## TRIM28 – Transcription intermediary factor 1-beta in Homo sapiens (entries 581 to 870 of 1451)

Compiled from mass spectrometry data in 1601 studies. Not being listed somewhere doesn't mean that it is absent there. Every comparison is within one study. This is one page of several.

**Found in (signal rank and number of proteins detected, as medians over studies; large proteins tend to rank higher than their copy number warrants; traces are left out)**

  WM989-A6-G3 cells [no. 110 of 280 (1 study)]
  low-density neutrophils [no. 380 of 3200 (1 study)]
  NCI-H23 cells [no. 490 of 5400 (2 studies, 470 to 510)]
  iPSC-derived midbrain dopaminergic neurons [no. 550 of 6800 (2 studies, 340 to 760)]
  podocytes [no. 350 of 2700 (2 studies, 320 to 380)]
  pancreatic stellate cells [no. 340 of 2600 (2 studies, 170 to 520)]
  small airway [no. 350 of 2600 (1 study)]
  H4 neuroglioma cells [no. 400 of 3500 (1 study)]
  thyroid gland [no. 430 of 4000 (3 studies, 360 to 580)]
  bronchial epithelial cells (Homo sapiens with Severe acute respiratory syndrome coronavirus 2) [no. 500 of 5400 (1 study)]
  iPSC-derived neural stem cells (Homo sapiens with Zika virus) [no. 260 of 1500 (1 study)]
  SNU-387 cells [no. 540 of 6300 (2 studies, 480 to 610)]
  glomeruli [no. 270 of 1600 (3 studies, 230 to 650)]
  BT-20 cells [no. 540 of 6000 (2 studies, 450 to 620)]
  lymph node [no. 310 of 2000 (1 study)]
  hepatic stellate cells [no. 560 of 6400 (1 study)]
  iPSC-derived macrophages [no. 470 of 4500 (4 studies, 420 to 1800)]
  Capan-2 cells [no. 340 of 2400 (3 studies, 260 to 360)]
  tonsil [no. 420 of 3600 (2 studies, 190 to 650)]
  OE19 cells [no. 400 of 3200 (1 study)]
  Huh7 xenograft tumor (Homo sapiens with Mus musculus) [no. 470 of 4400 (1 study)]
  Hs 766T cells [no. 350 of 2400 (2 studies)]
  ReN-derived astrocytes [no. 340 of 2300 (1 study)]
  skeletal muscle myotubes [no. 420 of 3400 (2 studies, 340 to 490)]
  neuroepithelial stem cells [no. 410 of 3200 (1 study)]
  colorectal tumor [no. 460 of 4000 (5 studies, 360 to 500)]
  SQ20B cells [no. 410 of 3200 (1 study)]
  kidney tubulointerstitium [no. 600 of 6800 (1 study)]
  RC-K8 cells [no. 640 of 7800 (1 study)]
  SiHa cells [no. 280 of 1400 (1 study)]
  pancreatic cancer cell lines [no. 430 of 3500 (1 study)]
  A431 cells [no. 580 of 6200 (4 studies, 360 to 2200)]
  melanoma tumor [no. 380 of 2700 (1 study)]
  intestinal epithelial cell monolayers [no. 550 of 5500 (1 study)]
  HFF-1 cells [no. 520 of 4700 (4 studies, 240 to 750)]
  dermal fibroblasts [no. 550 of 5300 (10 studies, middle half 410 to 730)]
  monocytes [no. 410 of 2900 (4 studies, 250 to 980)]
  craniopharyngioma [no. 460 of 3600 (1 study)]
  skin-derived mast cells [no. 480 of 4100 (1 study)]
  esophagus [no. 440 of 3400 (5 studies, 260 to 610)]
  cytotrophoblast progenitor cells [no. 410 of 2900 (1 study)]
  CD8+ CAR-T cells [no. 610 of 6400 (1 study)]
  epithelium overlying fibroblastic foci [no. 380 of 2500 (1 study)]
  limbal epithelial stem cells [no. 490 of 4100 (1 study)]
  iPSC-derived skeletal muscle cells [no. 260 of 1200 (1 study)]
  adrenal gland [no. 610 of 6300 (3 studies, 380 to 980)]
  coronary artery endothelial cells [no. 480 of 3900 (4 studies, 330 to 550)]
  RT-112 cells [no. 390 of 2600 (2 studies, 180 to 600)]
  Huh7 cells (Homo sapiens with Dengue virus) [no. 330 of 1800 (1 study)]
  SK-MEL-239 cells [no. 530 of 4700 (1 study)]
  teratoma [no. 460 of 3400 (1 study)]
  cardiac microtissue [no. 450 of 3300 (1 study)]
  U-87 MG cells [no. 560 of 5200 (4 studies, 230 to 800)]
  LN-229 cells [no. 350 of 2000 (2 studies, 100 to 600)]
  Huh7 cells (Homo sapiens with Poliovirus) [no. 340 of 1800 (1 study)]
  myoblasts [no. 420 of 2700 (2 studies, 260 to 570)]
  pheochromocytoma cells [no. 490 of 3600 (1 study)]
  exocrine pancreas [no. 620 of 5800 (2 studies, 530 to 700)]
  HEK293T cells (Homo sapiens with Severe acute respiratory syndrome coronavirus 2) [no. 590 of 5200 (1 study)]
  BEAS-2B cells [no. 410 of 2500 (3 studies, 270 to 570)]
  dermal interstitial fluid [no. 290 of 1300 (1 study)]
  MDA-MB-415 cells [no. 520 of 4000 (1 study)]
  786-O cells [no. 360 of 1900 (2 studies, 330 to 400)]
  HMEC-1 cells [no. 490 of 3300 (1 study)]
  bone marrow stromal stem cells [no. 510 of 3700 (1 study)]
  cartilage chondrocytes [no. 470 of 3100 (1 study)]
  pancreatic tumor [no. 610 of 5100 (4 studies, 220 to 670)]
  skin mast cells [no. 460 of 2900 (1 study)]
  intestinal organoids [no. 300 of 1200 (2 studies, 240 to 350)]
  SGBS preadipocytes [no. 440 of 2600 (1 study)]
  bone marrow mesenchymal stromal cells [no. 610 of 4800 (2 studies, 530 to 680)]
  Huh7 cells (Homo sapiens with Zika virus) [no. 370 of 1800 (1 study)]
  adipose tissue mast cells [no. 480 of 3000 (1 study)]
  hepatocyte-like cells [no. 510 of 3300 (1 study)]
  urinary bladder [no. 500 of 3100 (2 studies, 330 to 670)]
  C3A cells [no. 530 of 3400 (1 study)]
  lung [no. 510 of 3200 (10 studies, middle half 330 to 700)]
  pancreatic ductal adenocarcinoma xenograft (Homo sapiens with Mus musculus) [no. 480 of 2800 (1 study)]
  neuroblastoma cells [no. 360 of 1600 (3 studies, 330 to 370)]
  bone marrow plasma cells [no. 640 of 4900 (2 studies, 310 to 980)]
  synovial fibroblasts [no. 580 of 4100 (2 studies, 490 to 680)]
  WPMY-1 cells [no. 510 of 3100 (1 study)]
  melanoma [no. 790 of 7300 (3 studies, 50 to 920)]
  placenta barrier model [no. 780 of 7000 (1 study)]
  intestine [no. 450 of 2400 (2 studies, 380 to 520)]
  skeletal muscle organoids [no. 280 of 920 (1 study)]
  mesenchymal stem cells [no. 640 of 4800 (4 studies, 380 to 670)]
  OV231 cells [no. 790 of 7200 (1 study)]
  maternal-fetal contact region [no. 320 of 1200 (1 study)]
  iris [no. 500 of 2800 (1 study)]
  BxPC-3 cells [no. 550 of 3300 (3 studies, 240 to 560)]
  skin organoid epidermis [no. 800 of 7100 (1 study)]
  patient-derived tumoroids [no. 780 of 6600 (1 study)]
  AsPC-1 cells [no. 600 of 4000 (3 studies, 560 to 620)]
  KGN cells [no. 610 of 4100 (3 studies, 370 to 780)]
  HCC38 cells [no. 300 of 960 (1 study)]
  colon [no. 650 of 4300 (9 studies, middle half 510 to 660)]
  bone marrow mesenchymal progenitor cells [no. 580 of 3500 (1 study)]
  amniotic fluid cells [no. 510 of 2700 (1 study)]
  menstrual blood-derived mesenchymal stem cells [no. 360 of 1300 (1 study)]
  pancreatic β-like cell spheroids [no. 480 of 2400 (1 study)]
  epidermis [no. 450 of 2100 (4 studies, 210 to 740)]
  myoblasts (Homo sapiens with Zika virus) [no. 570 of 3300 (1 study)]
  vertebra [no. 750 of 5700 (1 study)]
  gingival epithelial cells [no. 340 of 1100 (1 study)]
  monocyte-derived dendritic cells [no. 470 of 2100 (1 study)]
  glomerulus [no. 440 of 1800 (4 studies, 310 to 910)]
  colon goblet cells [no. 850 of 6800 (1 study)]
  anterior lens capsule [no. 760 of 5500 (1 study)]
  vertebra bone marrow [no. 760 of 5400 (1 study)]
  mature monocyte-derived dendritic cells [no. 640 of 3800 (1 study)]
  breast [no. 490 of 2300 (6 studies, 240 to 1000)]
  Tig120 fibroblasts [no. 620 of 3500 (1 study)]
  CFPAC-1 cells [no. 490 of 2200 (2 studies, 460 to 530)]
  ovary [no. 640 of 3600 (2 studies, 450 to 820)]
  PEO1 cells [no. 850 of 6300 (1 study)]
  pelvis [no. 800 of 5400 (1 study)]
  T24 cells [no. 590 of 3000 (3 studies, 190 to 800)]
  articular chondrocytes [no. 920 of 7200 (1 study)]
  skin [no. 640 of 3400 (11 studies, middle half 600 to 880)]
  coronary artery smooth muscle cells [no. 640 of 3400 (1 study)]
  lung airway cells [no. 420 of 1500 (1 study)]
  ascending colon [no. 520 of 2300 (1 study)]
  monocyte-derived mature dendritic cells [no. 680 of 3900 (1 study)]
  jejunal enteroids [no. 900 of 6700 (1 study)]
  head and neck squamous cell carcinoma tumor [no. 1100 of 9200 (1 study)]
  mature monocyte-derived dendritic cells (Homo sapiens with human herpesvirus 2) [no. 680 of 3800 (1 study)]
  monocyte-derived mature dendritic cells (Homo sapiens with Human alphaherpesvirus 2) [no. 690 of 3900 (1 study)]
  oral squamous cell carcinoma [no. 750 of 4600 (1 study)]
  monocyte-derived mature dendritic cells (Homo sapiens with Human alphaherpesvirus 1) [no. 700 of 3900 (1 study)]
  thyroid [no. 490 of 1900 (3 studies, 240 to 1300)]
  skin fibroblasts [no. 700 of 3900 (10 studies, middle half 370 to 980)]
  mature monocyte-derived dendritic cells (Homo sapiens with human herpesvirus 1) [no. 690 of 3800 (1 study)]
  motor cortex [no. 630 of 3000 (1 study)]
  adipose-derived stem cells [no. 630 of 3100 (1 study)]
  pancreas [no. 680 of 3600 (6 studies, 300 to 2200)]
  MSTO-211H spheroids [no. 220 of 360 (1 study)]
  intrahepatic cholangiocarcinoma cell lines [no. 600 of 2700 (1 study)]
  SK-HEP-1 cells [no. 700 of 3600 (1 study)]
  hippocampal graft (Homo sapiens with Mus musculus) [no. 1000 of 7600 (1 study)]
  articular cartilage [no. 720 of 3800 (2 studies, 200 to 1200)]
  intestinal organoid monolayers (Homo sapiens with microbial community) [no. 940 of 6300 (1 study)]
  MKN45 cells [no. 580 of 2400 (1 study)]
  exocrine pancreas parenchyma [no. 590 of 2500 (1 study)]
  kidney cortex [no. 660 of 3100 (3 studies, 530 to 820)]
  HFF-1 cells (Homo sapiens with Monkeypox virus) [no. 650 of 3000 (1 study)]
  germinal vesicle oocytes [no. 920 of 6000 (1 study)]
  right atrium [no. 860 of 5200 (2 studies, 600 to 1100)]
  Hs68 cells [no. 400 of 1200 (1 study)]
  medial ganglionic eminence [no. 330 of 760 (1 study)]
  meningioma [no. 480 of 1600 (2 studies, 320 to 640)]
  2-cell embryo [no. 940 of 6100 (1 study)]
  gingiva [no. 460 of 1400 (1 study)]
  microglia [no. 1000 of 7200 (1 study)]
  intracellular in epithelial cells (Pseudomonas aeruginosa with Homo sapiens) [no. 800 of 4200 (1 study)]
  colon mucosa [no. 750 of 3700 (4 studies, 430 to 940)]
  cerebellar cortex [no. 350 of 790 (1 study)]
  CD8+ T cell clones [no. 660 of 2800 (1 study)]
  chorionic villi [no. 420 of 1100 (2 studies, 270 to 580)]
  BE(2)-C cells [no. 930 of 5400 (2 studies, 340 to 1500)]
  iPSC-derived microglia [no. 870 of 4800 (4 studies, 200 to 1800)]
  gingival fibroblasts (Homo sapiens with Human alphaherpesvirus 1) [no. 920 of 5200 (1 study)]
  differentiated neurons [no. 730 of 3200 (1 study)]
  breast lobules [no. 390 of 900 (1 study)]
  143B cells [no. 870 of 4500 (1 study)]
  WI-38 cells [no. 660 of 2500 (1 study)]
  dorsal subventricular zone [no. 360 of 770 (1 study)]
  mitral valve [no. 720 of 3000 (1 study)]
  brown adipocytes [no. 730 of 3100 (1 study)]
  foreskin fibroblasts [no. 730 of 3000 (3 studies, 510 to 1000)]
  dorsolateral prefrontal cortex [no. 720 of 2800 (1 study)]
  cerebellum [no. 840 of 3700 (4 studies, 670 to 1500)]
  lateral ganglionic eminence [no. 380 of 770 (1 study)]
  lung adenocarcinoma cells [no. 1200 of 7100 (2 studies, 1100 to 1200)]
  kidney tubules [no. 990 of 5000 (1 study)]
  pelvis bone marrow [no. 1000 of 5500 (1 study)]
  prefrontal cortex [no. 1300 of 8500 (1 study)]
  HFF cells infected with parasites (Toxoplasma gondii with Homo sapiens) [no. 900 of 4000 (1 study)]
  kidney [no. 780 of 3100 (8 studies, middle half 560 to 900)]
  cerebellar white matter [no. 420 of 890 (1 study)]
  monocyte-derived macrophages [no. 880 of 3900 (10 studies, middle half 660 to 1100)]
  fibroblastic foci [no. 640 of 2000 (2 studies, 550 to 720)]
  ileum [no. 860 of 3500 (1 study)]
  striatum [no. 430 of 840 (1 study)]
  neural retina [no. 430 of 810 (1 study)]
  bile duct [no. 1000 of 4600 (1 study)]
  Purkinje cells [no. 890 of 3400 (1 study)]
  3D intestinal model [no. 510 of 1100 (1 study)]
  CA1 region of hippocampus [no. 1100 of 5300 (1 study)]
  thoracic aorta [no. 1300 of 6800 (1 study)]
  liver spheroids [no. 1200 of 5900 (1 study)]
  endometrial stromal cells [no. 550 of 1300 (1 study)]
  olfactory mucosa [no. 910 of 3300 (1 study)]
  liver [no. 1100 of 4700 (19 studies, middle half 990 to 1600)]
  entorhinal cortex [no. 1100 of 4800 (1 study)]
  HFE145 cells [no. 770 of 2400 (1 study)]
  lung microvascular endothelial cells [no. 1100 of 4600 (1 study)]
  esophageal epithelium [no. 800 of 2500 (1 study)]
  proximal tubular epithelial cells [no. 1300 of 6400 (1 study)]
  distal colon [no. 640 of 1600 (1 study)]
  gingival crevicular fluid (Homo sapiens with microbial community) [no. 800 of 2500 (1 study)]
  macrophages [no. 970 of 3600 (2 studies, 710 to 1200)]
  perirhinal cortex [no. 1100 of 4900 (1 study)]
  cortex-derived Silk-Ovarioids [no. 390 of 580 (1 study)]
  proximal colon [no. 640 of 1600 (1 study)]
  medulla-derived Silk-Ovarioids [no. 390 of 580 (1 study)]
  OE33 cells [no. 1100 of 4600 (2 studies, 480 to 1700)]
  testicular peritubular cells [no. 830 of 2600 (2 studies, 540 to 1100)]
  monocytes (Homo sapiens with Zika virus) [no. 880 of 2800 (1 study)]
  skull [no. 1100 of 4200 (2 studies, 870 to 1300)]
  soleus muscle [no. 1100 of 4700 (2 studies, 820 to 1500)]
  cerebral cortex [no. 1200 of 5500 (5 studies, 330 to 2900)]
  cardiac fibroblasts [no. 950 of 3200 (2 studies, 410 to 1500)]
  mural thrombus [no. 700 of 1700 (1 study)]
  pancreatic tumor stroma [no. 740 of 1900 (1 study)]
  brain [no. 1200 of 4500 (4 studies, 620 to 1600)]
  left atrium [no. 1300 of 5300 (1 study)]
  aortic valve [no. 1100 of 3800 (1 study)]
  NUGC-4 cells [no. 850 of 2300 (1 study)]
  heart [no. 1000 of 3500 (4 studies, 420 to 1900)]
  HepaRG cells [no. 830 of 2200 (3 studies, 730 to 980)]
  hippocampus [no. 1100 of 4200 (3 studies, 990 to 1200)]
  endometrial organoids [no. 580 of 1100 (1 study)]
  upper respiratory tract swabs (Homo sapiens with Severe acute respiratory syndrome coronavirus 2) [no. 620 of 1200 (1 study)]
  intermediate monocytes [no. 1200 of 4100 (1 study)]
  terminal ileum [no. 710 of 1500 (1 study)]
  gastric tumor tissue immune cells [no. 740 of 1600 (1 study)]
  decidua [no. 800 of 1900 (1 study)]
  mammary gland [no. 570 of 950 (1 study)]
  premotor cortex [no. 1100 of 3700 (1 study)]
  pancreatic stroma [no. 850 of 2000 (1 study)]
  left ventricle [no. 1400 of 5000 (5 studies, 1100 to 1800)]
  skull bone marrow [no. 1300 of 4300 (1 study)]
  temporal cortex [no. 1300 of 4800 (2 studies, 1000 to 1700)]
  jejunal mucosa [no. 1600 of 6400 (1 study)]
  BJ fibroblasts [no. 970 of 2500 (1 study)]
  3D intestinal model (Homo sapiens with Entamoeba histolytica) [no. 680 of 1200 (1 study)]
  heart left ventricle [no. 1500 of 5500 (3 studies, 830 to 1500)]
  sonicate fluid [no. 1000 of 2700 (1 study)]
  circulating osteoprogenitor cells [no. 1100 of 2900 (1 study)]
  femoral artery [no. 1200 of 3600 (1 study)]
  small intestine epithelium [no. 600 of 890 (1 study)]
  lung alveoli [no. 840 of 1700 (1 study)]
  white matter [no. 1100 of 3100 (4 studies, 590 to 1800)]
  3D bone model [no. 1200 of 3300 (1 study)]
  subcutaneous adipose tissue [no. 1100 of 3100 (4 studies, 890 to 1700)]
  low-grade serous ovarian cancer cells [no. 1200 of 3400 (1 study)]
  carotid atherosclerotic plaque [no. 1200 of 3000 (2 studies, 750 to 1600)]
  duodenum [no. 780 of 1300 (2 studies, 770 to 780)]
  placenta [no. 850 of 1600 (3 studies, 240 to 1200)]
  tubulointerstitium [no. 780 of 1300 (1 study)]
  tumor interstitial fluid [no. 1000 of 2200 (1 study)]
  alveoli [no. 830 of 1400 (1 study)]
  alveolar type 2 epithelial cells [no. 1100 of 2600 (1 study)]
  rectal cancer [no. 1400 of 4000 (1 study)]
  adipocytes [no. 1400 of 3700 (2 studies, 360 to 2400)]
  blood neutrophils [no. 1400 of 3800 (7 studies, 920 to 1800)]
  mature scar [no. 860 of 1400 (1 study)]
  epiretinal membrane [no. 790 of 1200 (1 study)]
  primary hepatocytes [no. 1600 of 4900 (3 studies, 970 to 2100)]
  hepatocytes [no. 1400 of 3500 (7 studies, 1300 to 2000)]
  thrombus [no. 1100 of 2300 (1 study)]
  trigeminal ganglion [no. 1200 of 2300 (1 study)]
  substantia nigra [no. 1800 of 5200 (1 study)]
  infrarenal aorta [no. 1200 of 2300 (1 study)]
  left atrial appendage [no. 1200 of 2200 (1 study)]
  visceral adipose tissue [no. 1200 of 2300 (3 studies, 850 to 1200)]
  myocardium [no. 1900 of 6000 (1 study)]
  adrenal medulla [no. 1200 of 2400 (1 study)]
  jejunal enterocytes [no. 2000 of 6200 (1 study)]
  muscle-tendon tissue [no. 1400 of 3000 (1 study)]
  QH cells [no. 1500 of 3500 (1 study)]
  amnion [no. 1200 of 2100 (1 study)]
  cultured adipocytes [no. 2000 of 6000 (1 study)]
  skeletal muscle [no. 1700 of 4200 (5 studies, 180 to 2600)]
  oocytes [no. 1200 of 1900 (1 study)]
  uterine fluid [no. 1300 of 2400 (1 study)]
  interventricular septum [no. 2000 of 5400 (1 study)]
  olfactory bulb [no. 1500 of 3000 (2 studies, 940 to 2000)]
  parietal cortex [no. 1700 of 3700 (1 study)]
  occipital cortex [no. 1800 of 3800 (1 study)]
  middle temporal gyrus [no. 1700 of 3200 (1 study)]
  right atrial appendage [no. 1800 of 3900 (1 study)]
  medulla oblongata [no. 1600 of 2900 (1 study)]
  sensorimotor cortex [no. 1700 of 3200 (1 study)]
  skeletal muscle fibers [no. 1500 of 2400 (1 study)]
  neutrophils [no. 1700 of 3100 (4 studies, 1600 to 1900)]
  hepatocyte spheroids [no. 1700 of 3200 (3 studies, 820 to 2200)]
  meninges [no. 1700 of 3100 (1 study)]
  temporal lobe [no. 1900 of 3800 (1 study)]